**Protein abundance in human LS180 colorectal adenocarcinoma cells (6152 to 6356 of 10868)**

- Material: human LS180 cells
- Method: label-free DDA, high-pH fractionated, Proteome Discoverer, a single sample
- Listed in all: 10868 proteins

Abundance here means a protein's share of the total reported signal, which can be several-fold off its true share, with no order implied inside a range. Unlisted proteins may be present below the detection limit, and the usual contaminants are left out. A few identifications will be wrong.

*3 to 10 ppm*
ABCC10 [Q5T3U5]; ABCC5 [O15440]; ACAD11 [Q709F0]; ACBD6 [Q9BR61]; ACTR3B [Q9P1U1]; ADGRG1 [Q9Y653]; AFAP1L2 [Q8N4X5]; ALKBH2 [Q6NS38]; ALKBH3 [Q96Q83]; ALKBH4 [Q9NXW9]; ANGEL2 [Q5VTE6]; ANKRD13A [Q8IZ07]; ANKRD54 [Q6NXT1]; AP4B1 [Q9Y6B7]; APOE [P02649].
ARHGAP11A [Q6P4F7]; ARMC9 [Q7Z3E5]; ATAD2B [Q9ULI0]; ATG12 [O94817]; ATP23 [Q9Y6H3]; AURKAIP1 [Q9NWT8]; BAHD1 [Q8TBE0]; BCL2L14 [Q9BZR8]; BCL7C [Q8WUZ0]; BGN [P21810]; BRWD1 [Q9NSI6]; C15orf40 [Q8WUR7]; C1orf50 [Q9BV19]; C2orf72 [A6NCS6]; CA9 [Q16790].
CALCOCO1 [Q9P1Z2]; CBLB [Q13191]; CBLC [Q9ULV8]; CBS [P0DN79]; CCDC43 [Q96MW1]; CDK10 [Q15131]; CDKN1A [P38936]; CEP162 [Q5TB80]; CHST14 [Q8NCH0]; CHURC1 [Q8WUH1]; CLYBL [Q8N0X4]; CMTM6 [Q9NX76]; COA4 [Q9NYJ1]; COL5A2 [P05997]; COX16 [Q9P0S2].
CSPP1 [Q1MSJ5]; CTDNEP1 [O95476]; CYP2J2 [P51589]; DCAF10 [Q5QP82]; DCTN5 [Q9BTE1]; DEGS2 [Q6QHC5]; DENND6A [Q8IWF6]; DMAC1 [Q96GE9]; DMXL2 [Q8TDJ6]; DPAGT1 [Q9H3H5]; DVL3 [Q92997]; EIF2AK1 [Q9BQI3]; EML1 [O00423]; ERCC6 [Q03468]; FAM120C [Q9NX05].
FAM76B [Q5HYJ3]; FANCG [O15287]; FASTKD3 [Q14CZ7]; FBH1 [Q8NFZ0]; FBXL15 [Q9H469]; FBXO6 [Q9NRD1]; FITM2 [Q8N6M3]; FIZ1 [Q96SL8]; FKBP14 [Q9NWM8]; FLVCR1 [Q9Y5Y0]; FNIP1 [Q8TF40]; FOSL2 [P15408]; FRMD5 [Q7Z6J6]; G6PC3 [Q9BUM1]; GAS6 [Q14393].
GMNN [O75496]; GORAB [Q5T7V8]; GORASP1 [Q9BQQ3]; GPC3 [P51654]; GPN1 [Q9HCN4]; GPS2 [Q13227]; GRAMD1A [Q96CP6]; GRHL1 [Q9NZI5]; GRTP1 [Q5TC63]; GTF3A [Q92664]; HDAC10 [Q969S8]; HUNK [P57058]; HYCC1 [Q9BYI3]; IFT172 [Q9UG01]; IKBIP [Q70UQ0].
ISG20 [Q96AZ6]; KDF1 [Q8NAX2]; KDM2B [Q8NHM5]; KDM4B [O94953]; KHK [P50053]; KIF5C [O60282]; KMT2B [Q9UMN6]; L3MBTL2 [Q969R5]; MAN1A1 [P33908]; MARVELD2 [Q8N4S9]; MCFD2 [Q8NI22]; MCM10 [Q7L590]; MCRS1 [Q96EZ8]; MCUR1 [Q96AQ8]; MEAF6 [Q9HAF1].
MECOM [Q03112]; MED21 [Q13503]; MED28 [Q9H204]; MIDEAS [Q6PJG2]; MIEF1 [Q9NQG6]; MIEN1 [Q9BRT3]; MIS18BP1 [Q6P0N0]; MLANA [Q16655]; MLXIP [Q9HAP2]; MRM2 [Q9UI43]; MTG2 [Q9H4K7]; MTMR14 [Q8NCE2]; NBEAL1 [Q6ZS30]; NCS1 [P62166]; NEIL2 [Q969S2].
NEO1 [Q92859]; NFATC3 [Q12968]; NOL4L [Q96MY1]; P3H2 [Q8IVL5]; PAG1 [Q9NWQ8]; PAN3 [Q58A45]; PCGF6 [Q9BYE7]; PET100 [P0DJ07]; PIGA [P37287]; PKNOX1 [P55347]; PLIN4 [Q96Q06]; POLR3H [Q9Y535]; PRDM2 [Q13029]; PSD3 [Q9NYI0]; PTDSS2 [Q9BVG9].
Q6ZSR9 (Uncharacterized protein FLJ45252); RAB22A [Q9UL26]; RAB28 [P51157]; RAD1 [O60671]; RADX [Q6NSI4]; RANGRF [Q9HD47]; RASEF [Q8IZ41]; RBIS [Q8N0T1]; RBL1 [P28749]; RBM4B [Q9BQ04]; REEP3 [Q6NUK4]; RHBDD1 [Q8TEB9]; RLF [Q13129]; RNF130 [Q86XS8]; RNF14 [Q9UBS8].
RNF181 [Q9P0P0]; ROBO1 [Q9Y6N7]; RRAGC [Q9HB90]; RTTN [Q86VV8]; RYBP [Q8N488]; SCRN3 [Q0VDG4]; SCYL3 [Q8IZE3]; SGF29 [Q96ES7]; SH3BP2 [P78314]; SIPA1L2 [Q9P2F8]; SKP2 [Q13309]; SLC19A1 [P41440]; SLC25A25 [Q6KCM7]; SLC6A14 [Q9UN76]; SLC9A6 [Q92581].
SLF2 [Q8IX21]; SMARCA1 [P28370]; SP2 [Q02086]; SPP1 [P10451]; ST6GALNAC1 [Q9NSC7]; STARD5 [Q9NSY2]; STX8 [Q9UNK0]; SYNPO [Q8N3V7]; TAB2 [Q9NYJ8]; TADA2B [Q86TJ2]; TBP [P20226]; TEFM [Q96QE5]; TGFBR1 [P36897]; TMC4 [Q7Z404]; TMEM126B [Q8IUX1].
TMEM161A [Q9NX61]; TMEM87B [Q96K49]; TRIB3 [Q96RU7]; TRIM59 [Q8IWR1]; TSC22D4 [Q9Y3Q8]; TSPAN14 [Q8NG11]; TTC3 [P53804]; TTC7B [Q86TV6]; TUBE1 [Q9UJT0]; TYMP [P19971]; UBE2G1 [P62253]; UQCR10 [Q9UDW1]; USP43 [Q70EL4]; WLS [Q5T9L3]; ZBTB1 [Q9Y2K1].
ZBTB8OS [Q8IWT0]; ZFYVE1 [Q9HBF4]; ZHX3 [Q9H4I2]; ZKSCAN4 [Q969J2]; ZMYND11 [Q15326]; ZNF184 [Q99676]; ZNF280D [Q6N043]; ZNF580 [Q9UK33]; ZNF689 [Q96CS4]; ZNF845 [Q96IR2].